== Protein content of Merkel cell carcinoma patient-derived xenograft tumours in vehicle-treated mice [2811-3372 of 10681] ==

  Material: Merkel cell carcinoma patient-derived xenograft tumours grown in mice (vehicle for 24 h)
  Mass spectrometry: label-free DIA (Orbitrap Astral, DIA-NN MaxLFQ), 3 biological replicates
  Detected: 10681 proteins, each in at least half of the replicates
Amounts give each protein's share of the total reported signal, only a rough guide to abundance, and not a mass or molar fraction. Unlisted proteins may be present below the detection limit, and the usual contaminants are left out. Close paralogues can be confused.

MTFR1L [Q9H019]: 50 ppm; TOMM34 [Q15785]: 50 ppm; LYZ [P61626]: 50 ppm; PTPN12 [Q05209]: 50 ppm; SEPTIN8 [Q92599]: 50 ppm; CUL5 [Q93034]: 50 ppm; NECAP1 [Q8NC96]: 50 ppm; ANXA7 [P20073]: 50 ppm; MRPL27 [Q9P0M9]: 50 ppm; TMEM38B [Q9NVV0]: 50 ppm; RPF1 [Q9H9Y2]: 50 ppm; MRPL24 [Q96A35]: 50 ppm; CRTAC1 [Q9NQ79]: 50 ppm; CDC40 [O60508]: 50 ppm; CC2D1B [Q5T0F9]: 50 ppm.
HIRIP3 [Q9BW71]: 50 ppm; CHAF1B [Q13112]: 50 ppm; HTATIP2 [Q9BUP3]: 50 ppm; CXXC1 [Q9P0U4]: 50 ppm; AADAT [Q8N5Z0]: 50 ppm; LNPK [Q9C0E8]: 50 ppm; LANCL2 [Q9NS86]: 50 ppm; DNAJB6 [O75190]: 50 ppm; CRK [P46108]: 50 ppm; ZC3H15 [Q8WU90]: 50 ppm; CUL2 [Q13617]: 50 ppm; SENP3 [Q9H4L4]: 50 ppm; PYCR3 [Q53H96]: 50 ppm; PCLO [Q9Y6V0]: 50 ppm; TXNRD2 [Q9NNW7]: 50 ppm.
ZSCAN18 [Q8TBC5]: 50 ppm; TAF12 [Q16514]: 50 ppm; GET4 [Q7L5D6]: 50 ppm; COX20 [Q5RI15]: 50 ppm; AGFG1 [P52594]: 50 ppm; NDUFAF4 [Q9P032]: 50 ppm; PDPR [Q8NCN5]: 50 ppm; VPS53 [Q5VIR6]: 50 ppm; RAC2 [P15153]: 50 ppm; CADM1 [Q9BY67]: 50 ppm; SLBP [Q14493]: 50 ppm; ZNF668 [Q96K58]: 50 ppm; AKT3 [Q9Y243]: 50 ppm; SCYL1 [Q96KG9]: 50 ppm; RIC8A [Q9NPQ8]: 49 ppm.
EP300 [Q09472]: 49 ppm; RFT1 [Q96AA3]: 49 ppm; ORC2 [Q13416]: 49 ppm; YME1L1 [Q96TA2]: 49 ppm; ELP1 [O95163]: 49 ppm; TOLLIP [Q9H0E2]: 49 ppm; SCGN [O76038]: 49 ppm; ARRB1 [P49407]: 49 ppm; USP22 [Q9UPT9]: 49 ppm; IGBP1 [P78318]: 49 ppm; BOLA3 [Q53S33]: 49 ppm; RABEPK [Q7Z6M1]: 49 ppm; MTOR [P42345]: 49 ppm; DIPK2A [Q8NDZ4]: 49 ppm; STXBP2 [Q15833]: 49 ppm.
SMC5 [Q8IY18]: 49 ppm; HIKESHI [Q53FT3]: 49 ppm; GIPC1 [O14908]: 49 ppm; HPF1 [Q9NWY4]: 49 ppm; LAGE3 [Q14657]: 49 ppm; GSTM3 [P21266]: 49 ppm; THNSL1 [Q8IYQ7]: 49 ppm; PTPRA [P18433]: 49 ppm; LAMA4 [Q16363]: 49 ppm; WDR3 [Q9UNX4]: 49 ppm; VEZF1 [Q14119]: 49 ppm; SDHC [Q99643]: 49 ppm; TRAF2 [Q12933]: 49 ppm; PATZ1 [Q9HBE1]: 49 ppm; FERMT2 [Q96AC1]: 49 ppm.
MFAP1 [P55081]: 49 ppm; NCAPG [Q9BPX3]: 49 ppm; WASHC5 [Q12768]: 49 ppm; ASCC3 [Q8N3C0]: 48 ppm; ERGIC3 [Q9Y282]: 48 ppm; SYT2 [Q8N9I0]: 48 ppm; RAB26 [Q9ULW5]: 48 ppm; EPHX1 [P07099]: 48 ppm; RING1 [Q06587]: 48 ppm; SERPINB8 [P50452]: 48 ppm; WDR75 [Q8IWA0]: 48 ppm; PLXNB2 [O15031]: 48 ppm; PPP4C [P60510]: 48 ppm; AP3B1 [O00203]: 48 ppm; ARID2 [Q68CP9]: 48 ppm.
FAM114A2 [Q9NRY5]: 48 ppm; CDK5 [Q00535]: 48 ppm; ADAM10 [O14672]: 48 ppm; GHITM [Q9H3K2]: 48 ppm; TAF10 [Q12962]: 48 ppm; SEPHS2 [Q99611]: 48 ppm; INTS5 [Q6P9B9]: 48 ppm; GPSM1 [Q86YR5]: 48 ppm; ZNF3 [P17036]: 48 ppm; MRPS30 [Q9NP92]: 48 ppm; EBNA1BP2 [Q99848]: 48 ppm; NEDD1 [Q8NHV4]: 48 ppm; DNAAF10 [Q96MX6]: 48 ppm; USP15 [Q9Y4E8]: 48 ppm; EMC6 [Q9BV81]: 48 ppm.
CPSF2 [Q9P2I0]: 48 ppm; TIMM8B [Q9Y5J9]: 48 ppm; CACHD1 [Q5VU97]: 48 ppm; ZMYM3 [Q14202]: 48 ppm; RHOT1 [Q8IXI2]: 48 ppm; MEST [Q5EB52]: 48 ppm; RBM33 [Q96EV2]: 48 ppm; UHRF1 [Q96T88]: 47 ppm; HEATR6 [Q6AI08]: 47 ppm; FSD1 [Q9BTV5]: 47 ppm; UBE2A [P49459]: 47 ppm; SPINT1 [O43278]: 47 ppm; RAP1GAP [P47736]: 47 ppm; CBFA2T2 [O43439]: 47 ppm; NDUFAF2 [Q8N183]: 47 ppm.
LTN1 [O94822]: 47 ppm; UCK2 [Q9BZX2]: 47 ppm; RECQL5 [O94762]: 47 ppm; ANXA3 [P12429]: 47 ppm; QTRT1 [Q9BXR0]: 47 ppm; BRSK2 [Q8IWQ3]: 47 ppm; PPID [Q08752]: 47 ppm; CST3 [P01034]: 47 ppm; NR2C2AP [Q86WQ0]: 47 ppm; CD2AP [Q9Y5K6]: 47 ppm; ERO1A [Q96HE7]: 47 ppm; WDR46 [O15213]: 47 ppm; EIF2B5 [Q13144]: 47 ppm; RHOB [P62745]: 47 ppm; POGZ [Q7Z3K3]: 47 ppm.
FOXRED1 [Q96CU9]: 47 ppm; EMC7 [Q9NPA0]: 47 ppm; COG2 [Q14746]: 47 ppm; FKBP9 [O95302]: 47 ppm; ZNF611 [Q8N823]: 47 ppm; DHRS1 [Q96LJ7]: 47 ppm; COG1 [Q8WTW3]: 47 ppm; KAT8 [Q9H7Z6]: 47 ppm; PWP1 [Q13610]: 47 ppm; APIP [Q96GX9]: 47 ppm; MRPL9 [Q9BYD2]: 47 ppm; WDR26 [Q9H7D7]: 47 ppm; HIBADH [P31937]: 47 ppm; CDIPT [O14735]: 47 ppm; EDC3 [Q96F86]: 47 ppm.
SYNGR2 [O43760]: 47 ppm; MICAL1 [Q8TDZ2]: 47 ppm; SETD1A [O15047]: 47 ppm; TFCP2 [Q12800]: 47 ppm; DDX54 [Q8TDD1]: 47 ppm; LYAR [Q9NX58]: 46 ppm; RPE [Q96AT9]: 46 ppm; HMG20A [Q9NP66]: 46 ppm; LARP1B [Q659C4]: 46 ppm; ZNF649 [Q9BS31]: 46 ppm; PRKAA1 [Q13131]: 46 ppm; TUT1 [Q9H6E5]: 46 ppm; ARPC5L [Q9BPX5]: 46 ppm; KYAT3 [Q6YP21]: 46 ppm; NUP43 [Q8NFH3]: 46 ppm.
TPP1 [O14773]: 46 ppm; SYN2 [Q92777]: 46 ppm; RXRB [P28702]: 46 ppm; SH3BP4 [Q9P0V3]: 46 ppm; BLVRB [P30043]: 46 ppm; MARK2 [Q7KZI7]: 46 ppm; GOLPH3 [Q9H4A6]: 46 ppm; ARSB [P15848]: 46 ppm; MAPK3 [P27361]: 46 ppm; RCOR2 [Q8IZ40]: 46 ppm; APP [P05067]: 46 ppm; GNPDA1 [P46926]: 46 ppm; LAMC1 [P11047]: 46 ppm; GPAA1 [O43292]: 46 ppm; NAB1 [Q13506]: 46 ppm.
GLB1 [P16278]: 46 ppm; TRMT1L [Q7Z2T5]: 46 ppm; GTF2B [Q00403]: 46 ppm; TMEM126A [Q9H061]: 46 ppm; RNASEH2C [Q8TDP1]: 46 ppm; MAP1S [Q66K74]: 46 ppm; SRSF8 [Q9BRL6]: 46 ppm; RCN3 [Q96D15]: 46 ppm; C4orf54 [D6RIA3]: 46 ppm; SPTLC1 [O15269]: 46 ppm; GOSR2 [O14653]: 46 ppm; CPLX1 [O14810]: 45 ppm; HEXIM1 [O94992]: 45 ppm; RAB3IP [Q96QF0]: 45 ppm; F8A1 [P23610]: 45 ppm.
TRAPPC6B [Q86SZ2]: 45 ppm; PDLIM7 [Q9NR12]: 45 ppm; KDSR [Q06136]: 45 ppm; PRTFDC1 [Q9NRG1]: 45 ppm; GLUL [P15104]: 45 ppm; C1orf122 [Q6ZSJ8]: 45 ppm; NELFCD [Q8IXH7]: 45 ppm; UAP1 [Q16222]: 45 ppm; MRPL34 [Q9BQ48]: 45 ppm; KCTD12 [Q96CX2]: 45 ppm; ASPH [Q12797]: 45 ppm; C19orf53 [Q9UNZ5]: 45 ppm; EML2 [O95834]: 45 ppm; ELAVL4 [P26378]: 45 ppm; TCF4 [P15884]: 45 ppm.
CTSC [P53634]: 45 ppm; NDUFAF3 [Q9BU61]: 45 ppm; VPS4A [Q9UN37]: 45 ppm; SMAD4 [Q13485]: 45 ppm; ADD3 [Q9UEY8]: 45 ppm; CALCOCO1 [Q9P1Z2]: 45 ppm; SPTB [P11277]: 45 ppm; COG6 [Q9Y2V7]: 45 ppm; NLE1 [Q9NVX2]: 45 ppm; CRTAP [O75718]: 45 ppm; ARFGAP2 [Q8N6H7]: 45 ppm; XDH [P47989]: 45 ppm; KLHDC4 [Q8TBB5]: 45 ppm; USP3 [Q9Y6I4]: 45 ppm; WASHC4 [Q2M389]: 45 ppm.
FTSJ3 [Q8IY81]: 45 ppm; PTK2 [Q05397]: 45 ppm; ARL2BP [Q9Y2Y0]: 45 ppm; TFAP2A [P05549]: 45 ppm; COQ6 [Q9Y2Z9]: 45 ppm; HIP1 [O00291]: 45 ppm; PUM2 [Q8TB72]: 45 ppm; DIRAS1 [O95057]: 45 ppm; HERC1 [Q15751]: 45 ppm; GTF2F1 [P35269]: 44 ppm; ELMOD2 [Q8IZ81]: 44 ppm; SRPK2 [P78362]: 44 ppm; GRK2 [P25098]: 44 ppm; CHID1 [Q9BWS9]: 44 ppm; TSG101 [Q99816]: 44 ppm.
FLAD1 [Q8NFF5]: 44 ppm; ARL6IP4 [Q66PJ3]: 44 ppm; GOLGA3 [Q08378]: 44 ppm; SLC35B2 [Q8TB61]: 44 ppm; PHF2 [O75151]: 44 ppm; GALNT7 [Q86SF2]: 44 ppm; PPP2R5E [Q16537]: 44 ppm; C1orf198 [Q9H425]: 44 ppm; RAB25 [P57735]: 44 ppm; ACAD8 [Q9UKU7]: 44 ppm; DLG3 [Q92796]: 44 ppm; ATP5PF [P18859]: 44 ppm; RPS6KA3 [P51812]: 44 ppm; GRIPAP1 [Q4V328]: 44 ppm; GATAD2A [Q86YP4]: 44 ppm.
NCAN [O14594]: 44 ppm; MRPS16 [Q9Y3D3]: 44 ppm; MVP [Q14764]: 44 ppm; IRF3 [Q14653]: 44 ppm; MYO19 [Q96H55]: 44 ppm; KRI1 [Q8N9T8]: 44 ppm; PIGK [Q92643]: 44 ppm; MARCHF5 [Q9NX47]: 44 ppm; CPPED1 [Q9BRF8]: 44 ppm; CDK19 [Q9BWU1]: 44 ppm; MRPL3 [P09001]: 44 ppm; TSPYL5 [Q86VY4]: 44 ppm; MIPEP [Q99797]: 44 ppm; DST [Q03001]: 44 ppm; NIF3L1 [Q9GZT8]: 44 ppm.
UAP1L1 [Q3KQV9]: 44 ppm; NFYB [P25208]: 44 ppm; ZNF687 [Q8N1G0]: 44 ppm; PALLD [Q8WX93]: 44 ppm; DDX24 [Q9GZR7]: 44 ppm; EXOC3 [O60645]: 44 ppm; ATAD2 [Q6PL18]: 44 ppm; CHMP2B [Q9UQN3]: 44 ppm; MRPL15 [Q9P015]: 44 ppm; IRF2BP2 [Q7Z5L9]: 44 ppm; RNASEH2B [Q5TBB1]: 43 ppm; TPMT [P51580]: 43 ppm; TMEM209 [Q96SK2]: 43 ppm; EXOC2 [Q96KP1]: 43 ppm; CHMP5 [Q9NZZ3]: 43 ppm.
TTC19 [Q6DKK2]: 43 ppm; CTR9 [Q6PD62]: 43 ppm; HSDL1 [Q3SXM5]: 43 ppm; ZDHHC5 [Q9C0B5]: 43 ppm; TPPP3 [Q9BW30]: 43 ppm; PHF3 [Q92576]: 43 ppm; ATN1 [P54259]: 43 ppm; OAS3 [Q9Y6K5]: 43 ppm; DYNLRB1 [Q9NP97]: 43 ppm; HUS1 [O60921]: 43 ppm; PCBP3 [P57721]: 43 ppm; MARCKS [P29966]: 43 ppm; MRPL58 [Q14197]: 43 ppm; KHK [P50053]: 43 ppm; EFNA5 [P52803]: 43 ppm.
CLP1 [Q92989]: 43 ppm; MICOS13 [Q5XKP0]: 43 ppm; PPP1R2 [P41236]: 43 ppm; LARS2 [Q15031]: 43 ppm; CARS1 [P49589]: 43 ppm; CAMSAP1 [Q5T5Y3]: 43 ppm; PARL [Q9H300]: 43 ppm; SDF2 [Q99470]: 43 ppm; ZNF787 [Q6DD87]: 43 ppm; SFXN3 [Q9BWM7]: 43 ppm; ANXA11 [P50995]: 43 ppm; ADARB1 [P78563]: 43 ppm; TNPO3 [Q9Y5L0]: 43 ppm; WIZ [O95785]: 43 ppm; AUTS2 [Q8WXX7]: 43 ppm.
DIAPH1 [O60610]: 43 ppm; MRPL49 [Q13405]: 43 ppm; UVRAG [Q9P2Y5]: 43 ppm; SLU7 [O95391]: 43 ppm; PNKP [Q96T60]: 43 ppm; DRG2 [P55039]: 43 ppm; MYCBP [Q99417]: 43 ppm; AJUBA [Q96IF1]: 43 ppm; GDA [Q9Y2T3]: 43 ppm; SERPIND1 [P05546]: 42 ppm; UBN1 [Q9NPG3]: 42 ppm; EIPR1 [Q53HC9]: 42 ppm; PRKAR2A [P13861]: 42 ppm; NSD2 [O96028]: 42 ppm; CHORDC1 [Q9UHD1]: 42 ppm.
WDR48 [Q8TAF3]: 42 ppm; UBE2S [Q16763]: 42 ppm; NSMCE4A [Q9NXX6]: 42 ppm; NOL4 [O94818]: 42 ppm; SNRNP27 [Q8WVK2]: 42 ppm; RNF123 [Q5XPI4]: 42 ppm; ELP2 [Q6IA86]: 42 ppm; PELO [Q9BRX2]: 42 ppm; DIAPH2 [O60879]: 42 ppm; MECP2 [P51608]: 42 ppm; APOO [Q9BUR5]: 42 ppm; TOPBP1 [Q92547]: 42 ppm; TRIP12 [Q14669]: 42 ppm; LONRF2 [Q1L5Z9]: 42 ppm; TMEM181 [Q9P2C4]: 42 ppm.
UBE4A [Q14139]: 42 ppm; MAN1B1 [Q9UKM7]: 42 ppm; ZNF112 [Q9UJU3]: 42 ppm; ZFAND6 [Q6FIF0]: 42 ppm; MRPL38 [Q96DV4]: 42 ppm; ABCD3 [P28288]: 42 ppm; C2orf49 [Q9BVC5]: 42 ppm; EEFSEC [P57772]: 42 ppm; PCID2 [Q5JVF3]: 42 ppm; GNS [P15586]: 42 ppm; TACC1 [O75410]: 42 ppm; RABIF [P47224]: 42 ppm; CPD [O75976]: 42 ppm; BSCL2 [Q96G97]: 42 ppm; TBC1D5 [Q92609]: 42 ppm.
ATL3 [Q6DD88]: 42 ppm; VPS35L [Q7Z3J2]: 42 ppm; L1CAM [P32004]: 42 ppm; BABAM2 [Q9NXR7]: 42 ppm; CPNE1 [Q99829]: 42 ppm; PPM1B [O75688]: 42 ppm; ARHGDIB [P52566]: 42 ppm; GOLIM4 [O00461]: 42 ppm; FXR2 [P51116]: 41 ppm; NCK2 [O43639]: 41 ppm; LRP1 [Q07954]: 41 ppm; STOM [P27105]: 41 ppm; IDE [P14735]: 41 ppm; RNASEH2A [O75792]: 41 ppm; DPF2 [Q92785]: 41 ppm.
AUP1 [Q9Y679]: 41 ppm; HMOX1 [P09601]: 41 ppm; CAPN7 [Q9Y6W3]: 41 ppm; DNTT [P04053]: 41 ppm; TJP1 [Q07157]: 41 ppm; POP1 [Q99575]: 41 ppm; NDUFB1 [O75438]: 41 ppm; SLC7A1 [P30825]: 41 ppm; TCAF1 [Q9Y4C2]: 41 ppm; SPAG7 [O75391]: 41 ppm; PSAT1 [Q9Y617]: 41 ppm; JAGN1 [Q8N5M9]: 41 ppm; NUP62 [P37198]: 41 ppm; TTC9C [Q8N5M4]: 41 ppm; PATL1 [Q86TB9]: 41 ppm.
PIGS [Q96S52]: 41 ppm; INTS12 [Q96CB8]: 41 ppm; MPP1 [Q00013]: 41 ppm; ENO3 [P13929]: 41 ppm; POLD3 [Q15054]: 41 ppm; SPR [P35270]: 41 ppm; RPS4Y1 [P22090]: 41 ppm; SIL1 [Q9H173]: 41 ppm; KNOP1 [Q1ED39]: 41 ppm; DHX16 [O60231]: 41 ppm; ARFGAP3 [Q9NP61]: 41 ppm; C2CD5 [Q86YS7]: 41 ppm; NHERF2 [Q15599]: 41 ppm; TCF25 [Q9BQ70]: 41 ppm; STAM [Q92783]: 41 ppm.
RCOR3 [Q9P2K3]: 41 ppm; PLEKHA6 [Q9Y2H5]: 41 ppm; COQ7 [Q99807]: 41 ppm; BPTF [Q12830]: 41 ppm; TXNDC9 [O14530]: 41 ppm; MVK [Q03426]: 41 ppm; CHTF18 [Q8WVB6]: 41 ppm; SHPK [Q9UHJ6]: 41 ppm; ZC3H7A [Q8IWR0]: 41 ppm; NFS1 [Q9Y697]: 41 ppm; SLX9 [Q9NSI2]: 41 ppm; NRF1 [Q16656]: 41 ppm; XPO6 [Q96QU8]: 41 ppm; ARHGAP23 [Q9P227]: 41 ppm; MRPL46 [Q9H2W6]: 41 ppm.
ZNF22 [P17026]: 41 ppm; NOL11 [Q9H8H0]: 41 ppm; SV2B [Q7L1I2]: 41 ppm; BSDC1 [Q9NW68]: 41 ppm; MRPS33 [Q9Y291]: 41 ppm; TLK2 [Q86UE8]: 41 ppm; SCRN2 [Q96FV2]: 41 ppm; NPC2 [P61916]: 41 ppm; PNKD [Q8N490]: 41 ppm; VPS51 [Q9UID3]: 41 ppm; TM7SF2 [O76062]: 41 ppm; MRPL1 [Q9BYD6]: 41 ppm; MICAL3 [Q7RTP6]: 41 ppm; ERBB3 [P21860]: 41 ppm; MRPS7 [Q9Y2R9]: 41 ppm.
GFI1 [Q99684]: 40 ppm; CRYBG3 [Q68DQ2]: 40 ppm; ILVBL [A1L0T0]: 40 ppm; CCDC171 [Q6TFL3]: 40 ppm; PPIP5K2 [O43314]: 40 ppm; TRMT2A [Q8IZ69]: 40 ppm; GLI1 [P08151]: 40 ppm; PHF14 [O94880]: 40 ppm; CENPA [P49450]: 40 ppm; EIF4E3 [Q8N5X7]: 40 ppm; RABEP2 [Q9H5N1]: 40 ppm; FNTB [P49356]: 40 ppm; GTF2H4 [Q92759]: 40 ppm; PTGR3 [Q8N4Q0]: 40 ppm; CDK12 [Q9NYV4]: 40 ppm.
CTDP1 [Q9Y5B0]: 40 ppm; MOB2 [Q70IA6]: 40 ppm; HEXB [P07686]: 40 ppm; RBM6 [P78332]: 40 ppm; DAB2 [P98082]: 40 ppm; CEP192 [Q8TEP8]: 40 ppm; C9orf78 [Q9NZ63]: 40 ppm; TMLHE [Q9NVH6]: 40 ppm; NEK7 [Q8TDX7]: 40 ppm; FBXO22 [Q8NEZ5]: 40 ppm; ACTG2 [P63267]: 40 ppm; ANKRD28 [O15084]: 40 ppm; NSMCE3 [Q96MG7]: 40 ppm; STRN3 [Q13033]: 40 ppm; MPPED2 [Q15777]: 40 ppm.
CRELD2 [Q6UXH1]: 40 ppm; NEMF [O60524]: 40 ppm; NCK1 [P16333]: 40 ppm; PTPN2 [P17706]: 40 ppm; RNF214 [Q8ND24]: 40 ppm; UBE3C [Q15386]: 40 ppm; RPP25L [Q8N5L8]: 40 ppm; TAF4 [O00268]: 40 ppm; IRGQ [Q8WZA9]: 40 ppm; RPUSD2 [Q8IZ73]: 40 ppm; POLA1 [P09884]: 40 ppm; CETN2 [P41208]: 40 ppm; TERF2 [Q15554]: 40 ppm; EP400 [Q96L91]: 40 ppm; DAXX [Q9UER7]: 40 ppm.
DNAJC3 [Q13217]: 40 ppm; APOH [P02749]: 40 ppm; DNAJC2 [Q99543]: 40 ppm; ORC3 [Q9UBD5]: 40 ppm; HTRA1 [Q92743]: 40 ppm; ANKRD17 [O75179]: 40 ppm; PCIF1 [Q9H4Z3]: 40 ppm; SOX6 [P35712]: 40 ppm; SRXN1 [Q9BYN0]: 40 ppm; COX8A [P10176]: 40 ppm; HTT [P42858]: 40 ppm; GOPC [Q9HD26]: 40 ppm; SURF2 [Q15527]: 40 ppm; BCR [P11274]: 40 ppm; GCAT [O75600]: 40 ppm.
FOXP4 [Q8IVH2]: 40 ppm; AARSD1 [Q9BTE6]: 40 ppm; SLC44A1 [Q8WWI5]: 40 ppm; IFT25 [Q9Y547]: 40 ppm; SMIM20 [Q8N5G0]: 40 ppm; PPWD1 [Q96BP3]: 40 ppm; NUDT1 [P36639]: 40 ppm; PTPN6 [P29350]: 40 ppm; UBE2C [O00762]: 39 ppm; PLCG1 [P19174]: 39 ppm; STRN4 [Q9NRL3]: 39 ppm; LETMD1 [Q6P1Q0]: 39 ppm; NSMCE1 [Q8WV22]: 39 ppm; SMAP2 [Q8WU79]: 39 ppm; PPFIA1 [Q13136]: 39 ppm.
NACC1 [Q96RE7]: 39 ppm; L3MBTL2 [Q969R5]: 39 ppm; CWF19L1 [Q69YN2]: 39 ppm; HEXA [P06865]: 39 ppm; EXOSC1 [Q9Y3B2]: 39 ppm; JPT1 [Q9UK76]: 39 ppm; DDX52 [Q9Y2R4]: 39 ppm; DDX10 [Q13206]: 39 ppm; ZNF706 [Q9Y5V0]: 39 ppm; MADD [Q8WXG6]: 39 ppm; BAG1 [Q99933]: 39 ppm; ANO6 [Q4KMQ2]: 39 ppm; MCAT [Q8IVS2]: 39 ppm; TMX2 [Q9Y320]: 39 ppm; SMARCAD1 [Q9H4L7]: 39 ppm.
DAP3 [P51398]: 39 ppm; DERA [Q9Y315]: 39 ppm; CARM1 [Q86X55]: 39 ppm; DHX8 [Q14562]: 39 ppm; POM121C [A8CG34]: 39 ppm; FYTTD1 [Q96QD9]: 39 ppm; S100A16 [Q96FQ6]: 39 ppm; PRDM10 [Q9NQV6]: 39 ppm; KAT7 [O95251]: 39 ppm; SEC62 [Q99442]: 39 ppm; EXOC7 [Q9UPT5]: 39 ppm; CSNK1E [P49674]: 39 ppm; SPEN [Q96T58]: 39 ppm; NELFB [Q8WX92]: 39 ppm; COL6A1 [P12109]: 39 ppm.
DMAP1 [Q9NPF5]: 39 ppm; INTS2 [Q9H0H0]: 39 ppm; PTPRG [P23470]: 39 ppm; TIMM8A [O60220]: 39 ppm; CDKN2C [P42773]: 39 ppm; EXOSC9 [Q06265]: 39 ppm; ZC3HAV1 [Q7Z2W4]: 39 ppm; NIPAL3 [Q6P499]: 39 ppm; VWA1 [Q6PCB0]: 39 ppm; SLC12A2 [P55011]: 39 ppm; SNX30 [Q5VWJ9]: 39 ppm; CCNK [O75909]: 39 ppm; POLR2I [P36954]: 39 ppm; PCOLCE2 [Q9UKZ9]: 39 ppm; MED1 [Q15648]: 39 ppm.
NCBP3 [Q53F19]: 38 ppm; QSER1 [Q2KHR3]: 38 ppm; CDKN1C [P49918]: 38 ppm; TMEM179B [Q7Z7N9]: 38 ppm; YTHDC2 [Q9H6S0]: 38 ppm; ARAF [P10398]: 38 ppm; BMI1 [P35226]: 38 ppm.